## Palmitoleic acid

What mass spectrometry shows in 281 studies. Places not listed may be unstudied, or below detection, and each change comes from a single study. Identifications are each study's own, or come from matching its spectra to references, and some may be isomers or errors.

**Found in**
- blood plasma (Homo sapiens); 45 studies
- blood serum (Homo sapiens); 24 studies
- blood serum (Mus musculus); 22 studies
- blood plasma (Mus musculus); 16 studies
- feces (Homo sapiens); 11 studies
- liver (Mus musculus); 11 studies
- heart (Mus musculus); 6 studies
- skeletal muscle (Mus musculus); 6 studies
- cecal contents (Mus musculus); 6 studies
- feces (Mus musculus); 5 studies
- cultured cells (Escherichia coli); 4 studies
- saliva (Homo sapiens); 4 studies
- brain (Mus musculus); 4 studies
- kidney (Mus musculus); 4 studies
- lung (Mus musculus); 4 studies
- blood plasma (Rattus norvegicus); 4 studies
- feces (microbial community with Homo sapiens); 4 studies
- skeletal muscle (Bos taurus); 3 studies
- blood (Homo sapiens); 3 studies
- gastrocnemius muscle (Mus musculus); 3 studies
- bone marrow-derived macrophages (Mus musculus); 3 studies
- liver (Rattus norvegicus); 3 studies
- cultured cells (Saccharomyces cerevisiae); 3 studies
- head (Drosophila melanogaster); 2 studies
- MDA-MB-468 cells (Homo sapiens); 2 studies
- fibroblasts (Homo sapiens); 2 studies
- breast milk (Homo sapiens); 2 studies
- liver (Homo sapiens); 2 studies
- red blood cells (Homo sapiens); 2 studies
- HEK293 cells (Homo sapiens); 2 studies
- iPSC-derived microglia (Homo sapiens); 2 studies
- blood (Mus musculus); 2 studies
- CD8+ T cells (Mus musculus); 2 studies
- basal ganglia (Mus musculus); 2 studies
- cerebellum (Mus musculus); 2 studies
- cerebral cortex (Mus musculus); 2 studies
- hippocampus (Mus musculus); 2 studies
- hypothalamus (Mus musculus); 2 studies
- medulla (Mus musculus); 2 studies
- midbrain (Mus musculus); 2 studies
- olfactory bulb (Mus musculus); 2 studies
- pons (Mus musculus); 2 studies
- thalamus (Mus musculus); 2 studies
- cecum (Mus musculus); 2 studies
- colon contents (Mus musculus); 2 studies
- colon (Mus musculus); 2 studies
- heart (Rattus norvegicus); 2 studies
- right ventricle (Rattus norvegicus); 2 studies
- cultured cells (Acinetobacter johnsonii); 1 study
- cultured cells (Acinetobacter radioresistens); 1 study
- eggs (Aedes albopictus); 1 study
- bulb (Allium sativum); 1 study
- inflorescence (Arabidopsis thaliana); 1 study
- leaf (Arabidopsis thaliana); 1 study
- root (Arabidopsis thaliana); 1 study
- blood serum (Bos indicus); 1 study
- uterine flush (Bos taurus); 1 study
- follicular fluid (Bos taurus); 1 study
- blood plasma (Bos taurus); 1 study
- uterine fluid (Bos taurus); 1 study
- cultured cells (Breviolum minutum); 1 study
- whole animal (Caenorhabditis elegans); 1 study
- MDCK cells (Canis lupus familiaris); 1 study
- whole larvae (Centroptilum triangulifer); 1 study
- cultured cells (Chlamydomonas reinhardtii); 1 study
- root (Cynodon transvaalensis with Belonolaimus longicaudatus); 1 study
- larva (Danio rerio); 1 study
- whole body (Drosophila melanogaster); 1 study
- feces (Felis catus); 1 study
- fruit (Fragaria x ananassa); 1 study
- pancreas (Homo sapiens); 1 study
- breast (Homo sapiens); 1 study
- scalp (Homo sapiens); 1 study
- keratinocytes (Homo sapiens); 1 study
- melanoma cells (Homo sapiens); 1 study
- sputum (Homo sapiens); 1 study
- pancreatic cyst fluid (Homo sapiens); 1 study
- BeWo cells (Homo sapiens); 1 study
- pluripotent stem cells (Homo sapiens); 1 study
- induced neurons (Homo sapiens); 1 study
- muscle (Homo sapiens); 1 study
- skeletal muscle (Homo sapiens); 1 study
- PC-3 cells (Homo sapiens); 1 study
- cord blood plasma (Homo sapiens); 1 study
- K562 cells (Homo sapiens); 1 study
- iPSC-derived cardiomyocytes (Homo sapiens); 1 study
- blood serum (Homo sapiens with Plasmodium falciparum); 1 study
- jejunum lumen (Homo sapiens); 1 study
- urine (Homo sapiens); 1 study
- intestinal lumen (Homo sapiens); 1 study
- stool (Homo sapiens); 1 study
- thyroid (Homo sapiens); 1 study
- fallopian tube epithelial cells (Homo sapiens); 1 study
- ovarian cancer cells (Homo sapiens); 1 study
- amniotic fluid (Homo sapiens); 1 study
- cerebellum (Homo sapiens); 1 study
- inferior temporal gyrus (Homo sapiens); 1 study
- rectal tumor (Homo sapiens); 1 study
- U2OS cells (Homo sapiens); 1 study
- BT-474 cells (Homo sapiens); 1 study
- CAL-120 cells (Homo sapiens); 1 study
- HCC1806 cells (Homo sapiens); 1 study
- Hs 578T cells (Homo sapiens); 1 study
- MCF7 cells (Homo sapiens); 1 study
- MDA-MB-231 cells (Homo sapiens); 1 study
- SUM159PT cells (Homo sapiens); 1 study
- colorectal tumor (Homo sapiens); 1 study
- monocytes (Homo sapiens); 1 study
- HEK293T cells (Homo sapiens); 1 study
- red blood cells (Homo sapiens with Babesia divergens); 1 study
- HAP1 cells (Homo sapiens); 1 study
- clear cell renal cell carcinoma (Homo sapiens); 1 study
- kidney (Homo sapiens); 1 study
- microglia (Homo sapiens); 1 study
- liver (Macaca fascicularis); 1 study
- blood serum (Macaca fascicularis); 1 study
- hepatic portal vein serum (Macaca fascicularis); 1 study
- pupa (Megachile rotundata); 1 study
- juvenile whole animal (Metacarcinus magister); 1 study
- whole animal (Metacarcinus magister); 1 study
- blood plasma (Mirounga angustirostris); 1 study
- RAW264.7 cells (Mus musculus); 1 study
- hindbrain (Mus musculus); 1 study
- NIH-3T3 cells (Mus musculus); 1 study
- glioblastoma neurospheres (Mus musculus); 1 study
- placenta (Mus musculus); 1 study
- spinal cord (Mus musculus); 1 study
- cecal contents (Mus musculus with Clostridioides difficile); 1 study
- blood serum (Mus musculus with Pseudomonas aeruginosa); 1 study
- kidney cortex (Mus musculus); 1 study
- small intestine contents (Mus musculus); 1 study
- cecal contents (Mus musculus with Clostridium sporogenes); 1 study
- feces (Mus musculus with Clostridium sporogenes); 1 study
- urine (Mus musculus); 1 study
- soft tissue sarcoma (Mus musculus); 1 study
- cecal contents (Mus musculus with Bacteroides thetaiotaomicron with Clostridium sporogenes with Escherichia coli); 1 study
- cecal contents (Mus musculus with Bacteroides thetaiotaomicron with Clostridium sporogenes with Escherichia coli with Clostridioides difficile); 1 study
- blood plasma (Mus musculus with Plasmodium chabaudi); 1 study
- cecum (Mus musculus with Escherichia coli); 1 study
- cerebrospinal fluid (Mus musculus); 1 study
- Fh1fl/fl cells (Mus musculus); 1 study
- Fh1-/- cells (Mus musculus); 1 study
- heart ventricle (Mus musculus); 1 study
- subcutaneous adipose tissue (Mus musculus); 1 study
- alveolar macrophages (Mus musculus); 1 study
- blood serum (Mus musculus with Toxoplasma gondii); 1 study
- cultured kidney cells (Mus musculus); 1 study
- small intestine (Mus musculus); 1 study
- embryonic liver (Mus musculus); 1 study
- embryonic cerebrospinal fluid (Mus musculus); 1 study
- colon mucosa (Mus musculus); 1 study
- extraocular muscle (Mus musculus); 1 study
- quadriceps muscle (Mus musculus); 1 study
- stomach contents (Mus musculus); 1 study
- proximal small intestine contents (Mus musculus); 1 study
- mid small intestine contents (Mus musculus); 1 study
- distal small intestine contents (Mus musculus); 1 study
- cecal contents (Mus musculus with Tritrichomonas musculis); 1 study
- cecum (Mus musculus with Tritrichomonas musculis); 1 study
- blood serum (Mus musculus with Tritrichomonas musculis); 1 study
- MC38 tumor (Mus musculus); 1 study
- feces (Mus musculus with Limosilactobacillus reuteri); 1 study
- microglia (Mus musculus); 1 study
- cortex (Mus musculus); 1 study
- leaf (Ocimum basilicum); 1 study
- whole plant (Oryza sativa); 1 study
- fruit (Phoenix dactylifera); 1 study
- duodenum (Rattus norvegicus); 1 study
- ileum (Rattus norvegicus); 1 study
- placenta (Rattus norvegicus); 1 study
- brain (Rattus norvegicus); 1 study
- amniotic fluid (Rattus norvegicus); 1 study
- blood serum (Rattus norvegicus); 1 study
- H9c2 cells (Rattus norvegicus); 1 study
- esophageal epithelium (Rattus norvegicus); 1 study
- lung (Rattus norvegicus); 1 study
- cultured cells (Salmonella enterica); 1 study
- cultured cells (Salmonella enterica subsp. enterica serovar Typhimurium); 1 study
- fruit (Solanum lycopersicum); 1 study
- cultured cells (Streptococcus gordonii); 1 study
- cultured cells (Streptococcus mutans); 1 study
- cultured cells (Streptococcus oralis); 1 study
- feces (Sus scrofa); 1 study
- feces (Sus scrofa with Escherichia coli); 1 study
- liver (Sus scrofa); 1 study
- cultured cells (Symbiodinium microadriaticum); 1 study
- blood plasma (Tamiasciurus hudsonicus); 1 study
- anther (Zea mays); 1 study
- stromatolite mat (microbial community); 1 study
- dental plaque (microbial community with Homo sapiens); 1 study
- feces (microbial community with Canis lupus familiaris); 1 study
- stool culture (microbial community); 1 study

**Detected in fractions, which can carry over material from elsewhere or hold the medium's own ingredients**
- skeletal muscle, mitochondrial matrix (Mus musculus); 2 studies
- skeletal muscle, extramitochondrial buffer (Mus musculus); 2 studies
- cultured cells, culture medium (Acinetobacter johnsonii); 1 study
- cultured cells, culture medium (Acinetobacter radioresistens); 1 study
- cultured cells, culture medium (Escherichia coli); 1 study
- BeWo cells, culture medium (Homo sapiens); 1 study
- BT-474 cells, culture medium (Homo sapiens); 1 study
- erythrocyte culture medium, culture medium (Homo sapiens); 1 study
- erythrocyte culture medium, culture medium (Homo sapiens with Babesia divergens); 1 study
- skeletal muscle, mitochondria (Mus musculus); 1 study
- spinal cord, myelin (Mus musculus); 1 study
- endothelial cells, extracellular vesicles (Mus musculus); 1 study

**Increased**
- type 2 diabetes vs non-diabetic, both obese — fasting blood plasma of obese women — 1.7-fold (n=12)
- fructose diet vs normal diet — blood plasma of rats fed defined diets for 3 weeks — 2.4-fold (n=5)
- nonalcoholic fatty liver disease vs healthy control — blood plasma of adult humans — 2.5-fold (n=18)
- 4-day vegetarian diet vs habitual omnivorous diet — blood plasma of healthy omnivorous adult women — 1.6-fold (n=35)
- trauma patients vs healthy volunteers — serum from adult volunteers vs serum from healthy adult volunteers — 2.7-fold (n=6)
- 4 days after weaning vs at weaning, in temperamental female calves — serum of Brahman calves — 3.3-fold (n=5)
- 4 h fast vs fed, wild type — serum of 15-month-old male mice — 4.5-fold (n=6)
- 16 h fast vs fed, SIRT1 overexpression — serum of 15-month-old male mice — 2.6-fold (n=7)
- 4 h fast vs fed, SIRT1 overexpression — serum of 15-month-old male mice — 5.5-fold (n=7)
- 16 h fast vs fed, SIRT6 overexpression — serum of 15-month-old male mice — 2.9-fold (n=6)
- 4 h fast vs fed, SIRT6 overexpression — serum of 15-month-old male mice — 3.8-fold (n=6)
- immediately after race walk vs before race walk — serum of male student race-walking athletes — 4-fold (n=19)
- LPS + IFN-gamma (18 h) vs untreated, in wild-type cells — bone marrow-derived macrophages from mice — 1.8-fold (n=4)
- LPS + IFN-gamma (18 h) vs untreated, in Hif1a knockout cells — bone marrow-derived macrophages from mice — 3-fold (n=4)
- LPS priming and ATP stimulation vs untreated — bone marrow-derived macrophages from mice, cultured with L929-conditioned medium — 36-fold (n=4)
- 20 µM rotenone vs untreated (24 h) — human BT-474 breast cancer cells — 1.5-fold (n=3)
- 10 µM Fasnall vs vehicle — human BT-474 breast cancer cells — 1.7-fold (n=3)
- 20 µM Fasnall vs vehicle — human BT-474 breast cancer cells — 2.2-fold (n=3)
- 40 µM Fasnall vs vehicle — human BT-474 breast cancer cells — 2.9-fold (n=3)
- 40 uM Fasnall vs untreated — human BT-474 breast cancer cells (intracellular metabolites) — 2.9-fold (n=3)
- G6pd knockout vs G6pd control — activated splenic naive CD8+ T cells from male C57BL/6J mice, cultured with anti-CD3, anti-CD28 and IL-2 for 24 h — 2.3-fold (n=3)
- 30 h after C. difficile challenge vs before challenge — cecal content of cefoperazone-treated adult C57BL/6 mice — 5-fold (n=7)
- EPA-FFA vs control diet — tumor-adjacent normal colon of male F344 Pirc rats — 3.7-fold (n=7)
- antibiotic mix plus Triton X-100 vs untreated — Breviolum minutum cultures (strain RT2) grown in F/2 medium — 2.3-fold (n=5)
- 48 h vs 6 h of growth in CHG medium — anaerobic liquid cultures of Fusobacterium nucleatum (cells and medium) — 3.8-fold (n=3)
- 48 h vs 6 h of growth in Mega medium — anaerobic liquid cultures of Fusobacterium nucleatum (cells and medium) — 9.9-fold (n=3)
- 14 months vs 6 months of age — feces of children — 1.9-fold (n=192)
- 30 months vs 14 months of age — feces of children — 1.8-fold (n=146)
- 1000 nM methotrexate (24 h) vs vehicle — human K562 cells — 2.4-fold (n=10)
- moderate hyperglycemia (streptozotocin diabetes, intensive insulin) vs non-diabetic control — kidney cortex of male Sprague Dawley rats — 2.1-fold (n=12)
- moderate hyperglycemia (intensive insulin) vs severe hyperglycemia (standard insulin) in streptozotocin diabetes — kidney cortex of male Sprague Dawley rats — 4.6-fold (n=12)
- db/db vs WT, both exposed to room air — lungs of 10-week-old female db/db mice vs lungs of 10-week-old female WT C57BL/6J mice — 2.8-fold (n=8)
- hyperoxia (>95% O2) vs room air, saline-treated — lungs of adult female C57BL/6 mice — 1.8-fold (n=3)
- Gpr34 knockout vs wild type, without APP knock-in, 8 months old — FACS-sorted microglia from brains of mice — 2-fold (n=10)
- high cholesterol/high fat diet vs normal diet, both wild type — thioglycollate-elicited peritoneal macrophages of male mice — 5-fold (n=9)
- high cholesterol/high fat diet vs normal diet, both Ldlr knockout — thioglycollate-elicited peritoneal macrophages of male mice — 4.1-fold (n=9)
- Ldlr knockout vs wild type, both on normal diet — thioglycollate-elicited peritoneal macrophages of male mice — 1.9-fold (n=9)
- Ldlr knockout vs wild type, both on high cholesterol/high fat diet — thioglycollate-elicited peritoneal macrophages of male mice — 1.6-fold (n=9)
- rotenone and malonate added to 9 uM palmitate vs 9 uM palmitate alone, both at 20 min — extramitochondrial buffer of isolated skeletal muscle mitochondria from C57BL/6J mice — 2.1-fold (n=5)
- pasture-finished vs grain-finished — cooked pectoralis profundus muscle of Black Angus cattle — 2.4-fold (n=18)
- high fat diet vs low fat diet — spinal cord of adult female C57BL/6J mice — 1.7-fold (n=5)

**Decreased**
- 270 min into clamp vs baseline, in controls — EDTA blood samples from adolescents — 6.1-fold (n=6)
- 270 min into clamp vs baseline, in PCOS — EDTA blood samples from adolescents — 4.3-fold (n=18)
- 120 min after oral glucose load vs fasting, in PCOS — EDTA blood samples from adolescents — 2.6-fold (n=13)
- type 1 diabetes (hyperglycemic) vs non-diabetic — blood plasma of non-obese diabetic (NOD) mice — 2.1-fold (n=30)
- acarbose vs control — plasma of mice — 2.9-fold (n=13)
- low-dose glucagon infusion 4 h vs before infusion — blood plasma of healthy adults with overweight or obesity — 3.9-fold (n=11)
- high-dose glucagon infusion 4 h vs before infusion — blood plasma of healthy adults with overweight or obesity — 5.7-fold (n=10)
- low-dose TP-252 vs control diet — blood plasma of male F344 Pirc rats — 1.7-fold (n=7)
- high-dose TP-252 vs control diet — blood plasma of male F344 Pirc rats — 2.9-fold (n=7)
- high-dose TP-252 plus naproxen vs control diet — blood plasma of male F344 Pirc rats — 2.7-fold (n=7)
- after meal vs before meal, control low-fat diet — blood plasma of rats fed a low-fat control diet — 3.1-fold (n=10)
- high-fat diet vs low-fat control diet, before meal — blood plasma of rats fed a high-fat diet vs blood plasma of rats fed a low-fat control diet — 3.3-fold (n=10)
- Dp16 vs wild type, males — plasma of adult male mice — 2-fold (n=5)
- 500 nM GSK2194069 vs vehicle control — culture medium of human BT-474 breast cancer cells — 1.6-fold (n=3)
- vancomycin vs placebo, both on high-fat diet — cecal contents of 129S1/SvImJ mice — 11-fold (n=4)
- metronidazole vs placebo, both on high-fat diet — cecal contents of 129S6/SvEvTac mice — 6.1-fold (n=4)
- LPM virulence-inducing medium (4 h) vs LB rich medium — Salmonella Typhimurium ATCC 14028 cells grown in Luria-Bertani medium — 4.1-fold (n=3)
- LPM virulence-inducing medium (20 h) vs LB rich medium — Salmonella Typhimurium ATCC 14028 cells grown in Luria-Bertani medium — 9.5-fold (n=3)
- LPM 20 h vs LPM 4 h — Salmonella Typhimurium ATCC 14028 cells grown in Luria-Bertani medium — 1.7-fold (n=3)
- metformin vs control — feces of healthy adult men — 2.4-fold (n=20)
- 6 months vs 2.5 months of age — feces of children — 4.2-fold (n=192)
- KPC tumor-bearing vs saline control, young mice — gastrocnemius muscle of young (8-week-old) male mice — 2.3-fold (n=5)
- severe hyperglycemia (streptozotocin diabetes, standard insulin) vs non-diabetic control — kidney cortex of male Sprague Dawley rats — 2.1-fold (n=12)
- human amylin transgenic (HIP) vs wild type — liver of 1-year-old rats — 6.2-fold (n=10)
- high-fat chow vs control chow — liver of adult male C57BL/6N mice — 2.4-fold (n=7)
- very high-fat chow vs control chow — liver of adult male C57BL/6N mice — 3.2-fold (n=8)
- high-fat chow vs control chow — lung of adult male C57BL/6N mice — 3.2-fold (n=8)
- very high-fat chow vs control chow — lung of adult male C57BL/6N mice — 3-fold (n=8)
- monocrotaline with vehicle vs control — right ventricular free wall of adult male rats — 1.8-fold (n=10)
- nitrogen deficiency vs nitrogen sufficient, both well watered — shoots of Arabidopsis thaliana accession Bur-0 — 1.5-fold (n=7)
- postnatal day 90 vs postnatal day 21, in wild type — purified myelin from spinal cord of mice — 2.1-fold (n=5)

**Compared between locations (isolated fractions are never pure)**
- olfactory bulb vs cerebral cortex — brain regions of 92-week-old wild-type C57BL/6N mice — 1.5-fold higher (n=15)